Polar metabolites in mouse MEL cells treated with the PKC inhibitor GF109203X in folate-replete medium

Mouse erythroleukemia (MEL) cells in 2000 nM folic acid were cultured for six days with GF109203X (bisindolylmaleimide I) and compared with vehicle-treated cells. GF109203X is an ATP-competitive inhibitor of protein kinase C, which is proposed to mediate folate-depletion-driven erythroid differentiation.

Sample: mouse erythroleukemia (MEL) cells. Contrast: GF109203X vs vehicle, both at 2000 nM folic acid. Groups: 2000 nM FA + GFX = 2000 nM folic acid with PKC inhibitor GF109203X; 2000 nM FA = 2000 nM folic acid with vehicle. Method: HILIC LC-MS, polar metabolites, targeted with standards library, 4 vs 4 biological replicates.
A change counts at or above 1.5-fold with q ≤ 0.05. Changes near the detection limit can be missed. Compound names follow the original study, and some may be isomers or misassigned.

Of 79 compounds compared, 13 were higher and 13 lower in “2000 nM FA + GFX” than in “2000 nM FA”.

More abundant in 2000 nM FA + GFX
Cytidine: 38x, 4/4 agree, q=5e-06; Phosphoserine: 16x, 4/4 agree, q=5e-08; Guanosine: 14x, 4/4 agree, q=1e-07; Guanine: 10x, 4/4 agree, q=0.0009; Pseudouridine: 8.9x, 4/4 agree, q=1e-06; Choline: 3.6x, 4/4 agree, q=8e-07; Glycerophosphocholine: 3.1x, 4/4 agree, q=5e-07; Phosphoenolpyruvic acid: 3x, 4/4 agree, q=0.0006; 3-Phosphoglyceric acid: 1.8x, 4/4 agree, q=0.006; Ornithine: 1.8x, 4/4 agree, q=0.05; Pantothenic acid: 1.7x, 4/4 agree, q=3e-05; ADP: 1.6x, 4/4 agree, q=0.01; Cystathionine: 1.6x, 4/4 agree, q=0.0006.

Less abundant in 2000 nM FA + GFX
Sedoheptulose 7-phosphate: 7.1x, 4/4 agree, q=2e-08; IMP: 4.1x, 4/4 agree, q=7e-05; N-Acetylglutamic acid: 3.5x, 4/4 agree, q=1e-07; UMP: 2.8x, 4/4 agree, q=0.0009; Citric acid: 2.5x, 4/4 agree, q=0.0005; Argininosuccinic acid: 2.5x, 4/4 agree, q=4e-06; Isocitric acid: 2.2x, 3/3 agree, q=0.0008; Coenzyme A: 2x, 4/4 agree, q=0.003; cis-Aconitic acid: 2x, 4/4 agree, q=0.02.
Hexose phosphate: 2x, 4/4 agree, q=2e-05; CDP: 1.7x, 4/4 agree, q=0.007; S-Adenosylhomocysteine: 1.6x, 4/4 agree, q=6e-05; Inosine: 1.6x, 4/4 agree, q=0.006.

Several nucleosides and nucleobases accumulate strongly with the inhibitor, including cytidine (38-fold), guanosine, guanine and pseudouridine, while IMP and the citric acid cycle intermediates citrate, isocitrate and cis-aconitate decrease. GF109203X also inhibits several other kinases, so not every change need come from loss of PKC activity.